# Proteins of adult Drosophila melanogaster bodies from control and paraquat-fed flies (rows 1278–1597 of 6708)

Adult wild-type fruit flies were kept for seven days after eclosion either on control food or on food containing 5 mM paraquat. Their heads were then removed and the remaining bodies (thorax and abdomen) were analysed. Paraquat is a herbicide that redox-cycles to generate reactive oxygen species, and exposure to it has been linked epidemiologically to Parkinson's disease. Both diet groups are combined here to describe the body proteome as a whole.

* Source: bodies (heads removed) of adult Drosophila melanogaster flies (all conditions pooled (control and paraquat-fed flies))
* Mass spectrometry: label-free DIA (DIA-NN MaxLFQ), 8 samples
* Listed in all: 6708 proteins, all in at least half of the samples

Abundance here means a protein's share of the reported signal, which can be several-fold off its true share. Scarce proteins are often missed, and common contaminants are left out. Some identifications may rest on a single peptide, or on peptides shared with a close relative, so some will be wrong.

rank	gene	protein	share (ppm)
1278	Hsc70-1	Heat shock 70 kDa protein cognate 1	91
1279	Saf-B	Scaffold attachment factor B, isoform B	91
1280	sals	Sarcomere length short, isoform B	91
1281	bai	Transmembrane emp24 domain-containing protein bai	91
1282	Rbp1	RNA-binding protein 1	91
1283	CG11334	Methylthioribose-1-phosphate isomerase	91
1284	Rpt4	Regulatory particle triple-A ATPase 4	91
1285	anon-WO0140519.53	FI21268p1	91
1286	Dmel\CG10184	LD34157p	91
1287	CAHbeta	Carbonic anhydrase	90
1288	eIF3e	Eukaryotic translation initiation factor 3 subunit E	90
1289	Jabba	Jabba, isoform C	90
1290	ZnT86D	LD23375p	90
1291	P5cr-2	Pyrroline-5-carboxylate reductase	90
1292	su(r)	Dihydropyrimidine dehydrogenase	90
1293	Marc	FI02892p	90
1294	Pgls	Probable 6-phosphogluconolactonase	89
1295	Dmel\CG11309	LD40450p	89
1296	CG13601	Putative OPA3-like protein CG13603	89
1297	dnc	3',5'-cyclic-AMP phosphodiesterase, isoform I	89
1298	Dp1	Dodeca-satellite-binding protein 1, isoform A	89
1299	Dmel\CG8531	LD27406p	89
1300	ImpL2	Neural/ectodermal development factor IMP-L2	89
1301	Coprox	Oxygen-dependent coproporphyrinogen-III oxidase	89
1302	Clc	Clathrin light chain	88
1303	P5cr	Pyrroline-5-carboxylate reductase	88
1304	Dmel\CG31373	Peptide deformylase	88
1305	Cam	Calmodulin	88
1306	CG18680	Fatty acyl-CoA reductase	88
1307	Dmel\CG7309	Protein I'm not dead yet	88
1308	Dmel\CG31313	GEO08217p1	88
1309	Vps13	Intermembrane lipid transfer protein Vps13	88
1310	Coq9	Ubiquinone biosynthesis protein COQ9, mitochondrial	88
1311	Dmel\CG5377	FI07666p	88
1312	ergic53	Ergic53, isoform A	88
1313	ND-ACP	Acyl carrier protein, mitochondrial	87
1314	MRP	Multidrug-Resistance like protein 1, isoform I	87
1315	Mo25	Protein Mo25	87
1316	anon-WO0140519.212	GH14048p	87
1317	SmydA-9	SET and MYND domain containing, arthropod-specific, member 9, isoform A	87
1318	NEST:bs01d10	AT15479p	87
1319	MAPk-Ak2	MAP kinase-activated protein kinase 2	87
1320	bgm	Very long-chain-fatty-acid--CoA ligase bubblegum	87
1321	CAH1	Carbonic anhydrase	87
1322	Sfp26Ac	MIP07141p	86
1323	Rpn8	26S proteasome non-ATPase regulatory subunit 7	86
1324	PIP4K	Phosphatidylinositol 5-phosphate 4-kinase, isoform A	86
1325	Spn42Da	Serpin 4	86
1326	Dmel\CG33926	Uncharacterized protein, isoform A	86
1327	Adi1	Acireductone dioxygenase	86
1328	X11L	X11L, isoform F	86
1329	Acat2	Uncharacterized protein	86
1330	Ilk	Integrin linked kinase, isoform A	86
1331	ND-B14.5A	Complex I-B14.5a	86
1332	sinu	Sinuous	86
1333	Mlc1	Myosin light chain alkali	85
1334	Dhod	Dihydroorotate dehydrogenase (quinone), mitochondrial	85
1335	VhaAC45	V-type proton ATPase subunit S1	85
1336	AIMP1	AaRS-interacting multifunctional protein 1	85
1337	Gnmt	Glycine N-methyltransferase	85
1338	CCG31673	Glyoxylate reductase/hydroxypyruvate reductase	85
1339	Dmel\CG42354	Uncharacterized protein, isoform F	85
1340	Ykt6	LD34211p	85
1341	Dmel\CG5510	RE50040p	84
1342	RpS24	40S ribosomal protein S24	84
1343	Usp2	Ubiquitin carboxyl-terminal hydrolase Usp2	84
1344	Clic	Chloride intracellular channel Clic	84
1345	Nrx-IV	Neurexin-4	84
1346	Dmel\CG6638	Butyryl-CoA dehydrogenase	84
1347	Sfxn2	Sideroflexin-2	84
1348	CkIIbeta	Casein kinase II subunit beta	84
1349	Dmel\CG8507	LD29322p	84
1350	Dmel\CG15201	GEO11412p1	84
1351	sgll	Pyridoxal 5'-phosphate synthase	83
1352	Dmel\CG16787	FI07217p	83
1353	Cyp313a1	Probable cytochrome P450 313a1	83
1354	Rpn13	Proteasomal ubiquitin receptor ADRM1 homolog	83
1355	CG3884-RB	IP19903p	83
1356	Dap160	Dynamin associated protein 160, isoform D	83
1357	eIF3j	Eukaryotic translation initiation factor 3 subunit J	83
1358	Dmel\CG10560	GH11066p	83
1359	Dmel\CG15824	Uncharacterized protein, isoform B	83
1360	CG5822	LP22840p	83
1361	Ptpa	Serine/threonine-protein phosphatase 2A activator	83
1362	Dmel\CG1105	LD44267p	83
1363	Dmel\CG6071	Aminopeptidase N	82
1364	Dmel\CG43111	Seminal fluid protein	82
1365	rl	Mitogen-activated protein kinase ERK-A	82
1366	mat1	ATP synthase subunit C lysine N-methyltransferase	82
1367	gom	AT01821p	82
1368	CG7639	SAM50-like protein CG7639	82
1369	Dmel\CG15117	Beta-glucuronidase	82
1370	Dmel\CG5107	GH01257p	82
1371	Creld	RE58433p	82
1372	Dmel\CG5793	oxaloacetate tautomerase	82
1373	Srp68	Signal recognition particle subunit SRP68	82
1374	Prx1	thioredoxin-dependent peroxiredoxin	82
1375	Mal-A7	Maltase A7, isoform A	82
1376	Dmel\CG12990	RE33814p	82
1377	eIF4B	Eukaryotic initiation factor 4B	82
1378	Npc2h	GEO08227p1	81
1379	Dmel\CG2915	Zinc carboxypeptidase A 1	81
1380	Dmel\CG4752	FI03324p	81
1381	nudC	Nuclear migration protein nudC	81
1382	NTPase	NTPase, isoform F	81
1383	Ras85D	Ras-like protein 1	81
1384	Dmel\CG4691	GH20441p	81
1385	anon-EST:fe2A9	Uncharacterized protein, isoform A	81
1386	Ank	Ankyrin, isoform B	80
1387	Dmel\CG12321	Proteasome assembly chaperone 2	80
1388	BG:DS01759.2	Uncharacterized protein, isoform A	80
1389	SmydA-2	SET and MYND domain containing, arthropod-specific, member 2	80
1390	HDAC6	Histone deacetylase 6, isoform G	80
1391	kumpel	Kin of rumpel, isoform D	80
1392	Gk1	Glycerol kinase	80
1393	EG:22E5.5	SD06560p	80
1394	Lac	Lachesin	80
1395	Tom40	Mitochondrial import receptor subunit TOM40 homolog 1	80
1396	Dh31-R	Diuretic hormone 31 receptor, isoform C	79
1397	Sap47	Synapse-associated protein of 47 kDa	79
1398	Dmel\CG7024	Pyruvate dehydrogenase E1 component subunit alpha	79
1399	Dmel\CG14712	LD43047p	79
1400	Rheb	GTP-binding protein Rheb homolog	79
1401	CG16760	Inosine phosphorylase	79
1402	ClpP	ATP-dependent Clp protease proteolytic subunit	79
1403	Dhc64C	Dynein heavy chain, cytoplasmic	79
1404	SerRS	Seryl-tRNA synthetase	79
1405	Daao1	RE49860p	79
1406	Spase12	Signal peptidase complex subunit 1	79
1407	Dmel\CG18547	IP11040p	79
1408	Cyp309a1	Probable cytochrome P450 309a1	78
1409	Cyp28d1	Probable cytochrome P450 28d1	78
1410	10737	Uncharacterized protein, isoform T	78
1411	ApepP	Xaa-Pro aminopeptidase ApepP	78
1412	ubl	Ubiquitin-like protein 5	78
1413	CG3950	Uncharacterized protein, isoform T	78
1414	Tim17b	Translocase of the inner mitochondrial membrane 17b, isoform A	78
1415	Ccdc56	Cytochrome c oxidase assembly factor 3, mitochondrial	78
1416	gi21430910	Uncharacterized protein	78
1417	mub	Mushroom-body expressed, isoform K	78
1418	CG10220	RH47216p	78
1419	Dmel\CG3270	FAD-dependent oxidoreductase domain-containing protein 1	78
1420	gammaCOP	Coatomer subunit gamma	78
1421	Ppat-Dpck	Bifunctional phosphopantetheine adenylyltransferase - Dephospho-CoA kinase	77
1422	Spn42Dd	Serine protease inhibitor 42Dd	77
1423	Neb-cGP	Neb-cGP, isoform A	77
1424	Uch-L5	Ubiquitin carboxyl-terminal hydrolase	77
1425	Dmel\CG14838	Missing minor mitochondria	77
1426	Dmel\CG7675	Uncharacterized protein, isoform B	77
1427	Sord2	Sorbitol dehydrogenase	77
1428	Fas2	Fasciclin-2	77
1429	Egm	Complex I assembly factor Egm, mitochondrial	77
1430	CG7489	TIL domain-containing protein	77
1431	Acox3	Acyl-coenzyme A oxidase	77
1432	Fdx2	Adrenodoxin-like protein 2, mitochondrial	76
1433	mEFG1	Elongation factor G, mitochondrial	76
1434	anon-37B-2	Calcium load-activated calcium channel	76
1435	Alp4	Alkaline phosphatase 4	76
1436	Sams	S-adenosylmethionine synthase	76
1437	AdSL	Adenylosuccinate lyase	76
1438	hoe1	FI04465p	76
1439	Ugt302C1	GM04645p	76
1440	dMEMO	Protein MEMO1	76
1441	eRF3	Eukaryotic translation release factor 3, isoform A	76
1442	Bhmt	Betaine-homocysteine S-methyltransferase	76
1443	Dmel\CG15635	Basic proline-rich protein-like	76
1444	wdb	Widerborst, isoform H	75
1445	Dmel\CG9812	Uncharacterized protein, isoform D	75
1446	mbf1	Multiprotein bridging factor 1, isoform E	75
1447	POLDIP2	Polymerase (DNA-directed), delta interacting protein 2, isoform B	75
1448	for	cGMP-dependent protein kinase, isozyme 2 forms cD4/T1/T3A/T3B	75
1449	Reg-2	Rhythmically expressed gene 2 protein	75
1450	Vps4	Vesicle-fusing ATPase	75
1451	mgr	Prefoldin subunit 3	75
1452	Dmel\CG31086	Uncharacterized protein, isoform A	75
1453	AP-2mu	Adaptor protein complex 2, mu subunit, isoform A	75
1454	PeriA	LD20793p	75
1455	Lmpt	Limpet, isoform K	75
1456	Dmel\CG3999	Glycine cleavage system P protein	75
1457	emp	Epithelial membrane protein, isoform B	74
1458	Ho	Heme oxygenase	74
1459	SdhBL	Succinate dehydrogenase [ubiquinone] iron-sulfur subunit, mitochondrial	74
1460	Dmel\CG6149	Androgen-induced gene 1 protein	74
1461	kra	Protein krasavietz	74
1462	l(2)k04810	Lysozyme	74
1463	Idgf3	Chitinase-like protein Idgf3	74
1464	BcDNA:GH19145	Uncharacterized protein	74
1465	sni	LD36273p	74
1466	Unc-115a	Uncoordinated 115a, isoform B	73
1467	Cyp28a5	Probable cytochrome P450 28a5	73
1468	spin	Protein spinster	73
1469	EMC7	ER membrane protein complex subunit 7	73
1470	beta'COP	Coatomer subunit beta'	73
1471	Cyp6a23	Probable cytochrome P450 6a23	73
1472	Acer	Angiotensin-converting enzyme-related protein	73
1473	Jon65Aiv	Jonah 65Aiv	73
1474	Dmel\CG31676	Protein quiver	73
1475	SkpA	GEO01111p1	73
1476	Gar1	H/ACA ribonucleoprotein complex subunit 1	73
1477	Dmel\CG11598	Lipase	73
1478	deltaCOP	Coatomer subunit delta	73
1479	Ugt317A1	RE07815p	73
1480	Rala	Ras-related protein Ral-a	73
1481	PRL-1	PRL-1 phosphatase	72
1482	Dmel\CG8839	LD05247p	72
1483	Tsp42Ed	Tetraspanin	72
1484	Dmel\CG5618	LP10922p	72
1485	Flo2	Flotillin-2	72
1486	CG11955	Aminopeptidase	72
1487	Dmel\CG4239	GH25683p	72
1488	Dmel\CG34325	MIP06432p1	72
1489	mRpL54	Large ribosomal subunit protein mL54	72
1490	Dmel\CG31937	IP05441p	72
1491	eIF3l	Eukaryotic translation initiation factor 3 subunit L	72
1492	Dmel\CG34033	HDC05479	72
1493	EndoG	Endonuclease	72
1494	MTA1-like	Metastasis associated 1-like, isoform D	71
1495	Pisd	Phosphatidylserine decarboxylase proenzyme, mitochondrial	71
1496	BG642163	BG642163, isoform A	71
1497	Dmel\CG17597	propanoyl-CoA C-acyltransferase	71
1498	Acp53C14c	ACP53C14C	71
1499	Dmel\CG14439	LP14756p	71
1500	Hex-t2	Hexokinase type 2	71
1501	CG13621	BolA-like protein DDB_G0274169	71
1502	Sgt	LD24721p	71
1503	Jwa	PRA1 family protein	71
1504	Dmel\CG11095	LP09908p	71
1505	uex	Unextended protein	71
1506	Cul1	Cullin homolog 1	71
1507	Jheh3	Epoxide hydrolase	71
1508	Prosbeta3	Proteasome subunit beta type-3	71
1509	p24-1	P24-related-1, isoform A	71
1510	Ance	Angiotensin-converting enzyme	71
1511	Spn55B	SD11922p	71
1512	Arlr	Endoribonuclease Arlr	70
1513	Dmel\CG14275	Protein quiver	70
1514	Dmel\CG7054	GH14779p	70
1515	Hpd	4-hydroxyphenylpyruvate dioxygenase	70
1516	Picot	Putative inorganic phosphate cotransporter	70
1517	Prx4	thioredoxin-dependent peroxiredoxin	70
1518	Ugt35C1	UDP-glucuronosyltransferase	70
1519	Dmel\CG15394	Uncharacterized protein, isoform C	70
1520	axo	Axotactin	70
1521	Dmel\CG6225	RE14195p	70
1522	Trp1	Translocation protein SEC62	70
1523	mRpS31	28S ribosomal protein S31, mitochondrial	70
1524	Dmel\CG32820	LD08455p	69
1525	Sod3	Extracellular superoxide dismutase [Cu-Zn]	69
1526	Lasp	LIM and SH3 domain protein Lasp	69
1527	Indy2	Protein I'm not dead yet 2	69
1528	beta-PheRS	Phenylalanine--tRNA ligase beta subunit	69
1529	Dmel\CG2004	LD10016p	68
1530	CG3760	Protein CDV3 homolog	68
1531	Dip-C	Dipeptidase C, isoform A	68
1532	COX6AL2	Cytochrome c oxidase subunit 6A-like 2, isoform B	68
1533	Dmel\CG1416	LD43819p	68
1534	Dmel\CG1309	GH07444p	68
1535	heph	Hephaestus, isoform Y	68
1536	Ugt49C1	UDP-glucuronosyltransferase	68
1537	Ald2	Fructose-bisphosphate aldolase	68
1538	Dmel\CG10098	LD30995p	68
1539	MED16	Mediator of RNA polymerase II transcription subunit 16	68
1540	tomboy20	TOMM20-like protein 1	67
1541	Dmel\CG11444	GM14292p	67
1542	REG	LD45860p	67
1543	Cyp4e2	Cytochrome P450 4e2	67
1544	Naprt	Nicotinate phosphoribosyltransferase	67
1545	exu	Maternal protein exuperantia	67
1546	Cyp12e1	Probable cytochrome P450 12e1, mitochondrial	67
1547	nec	GH10112p	67
1548	CG8399	Putative ferric-chelate reductase 1 homolog	67
1549	Hrb27C	Heterogeneous nuclear ribonucleoprotein 27C	67
1550	CT34439	Juvenile hormone binding protein 3, isoform A	67
1551	Pmm2	Phosphomannomutase	67
1552	Hexo2	Beta-N-acetylhexosaminidase	67
1553	MED14	Mediator of RNA polymerase II transcription subunit 14	67
1554	BcDNA:GH11992	Peptidase S1 domain-containing protein	67
1555	Mcr	LD23292p	67
1556	eIF4E1	Eukaryotic translation initiation factor 4E1	66
1557	Efhc1.1	EF-hand domain containing 1.1	66
1558	Arp3	Actin-related protein 3	66
1559	Cpr97Eb	Cuticular protein 97Eb	66
1560	COX4L	Cytochrome c oxidase subunit 4	66
1561	Ppox	Protoporphyrinogen oxidase	66
1562	Sec31	Secretory 31, isoform D	66
1563	Flo1	Flotillin-1	66
1564	anon-WO0118547.398	LD45254p	66
1565	SsRbeta	Translocon-associated protein subunit beta	66
1566	anon-WO0118547.367	3-oxoacyl-[acyl-carrier-protein] synthase	66
1567	mEFTu2	Elongation factor Tu, mitochondrial	66
1568	NLaz	Neural lazarillo, isoform B	66
1569	Coq8	Coenzyme Q8	66
1570	Agpat4	1-Acylglycerol-3-phosphate O-acyltransferase 4, isoform A	66
1571	PIG-B	GPI mannosyltransferase 3	66
1572	CT35755	FI06453p	66
1573	Dmel\CG1635	LD44914p	66
1574	TpnC73F	Troponin C, isoform 3	66
1575	Dmel\CG7789	3'(2'),5'-bisphosphate nucleotidase 1	66
1576	Dmel\CG30197	GEO08105p1	66
1577	Agxt	Alanine--glyoxylate aminotransferase	66
1578	jagn	Protein jagunal	66
1579	wuho	tRNA (guanine-N(7)-)-methyltransferase non-catalytic subunit wuho	66
1580	Ubc4	Ubiquitin-conjugating enzyme E2-22 kDa	65
1581	Dmel\CG17549	GH19142p	65
1582	Pripl4	Uncharacterized protein, isoform C	65
1583	Prosbeta1	Proteasome subunit beta	65
1584	Dmel\CG9519	GH23626p	65
1585	anon-EST:Posey268	RE33981p	65
1586	Cyp12d1-d	Probable cytochrome P450 12d1 distal, mitochondrial	65
1587	Rab10	LD39986p	65
1588	IMP	Inositol-1-monophosphatase	65
1589	ValRS	Valyl-tRNA synthetase	65
1590	GstE13	Glutathione S transferase E13, isoform A	65
1591	Dmel\CG7387	CG7387 protein	65
1592	Uggt	UDP-glucose:glycoprotein glucosyltransferase	64
1593	Gk2	Glycerol kinase	64
1594	Tim14	Mitochondrial import inner membrane translocase subunit TIM14	64
1595	Dmel\CG5144	Arginine kinase	64
1596	CG13364	Translation machinery-associated protein 7 homolog	64
1597	Cyp4d2	Cytochrome P450 4d2	64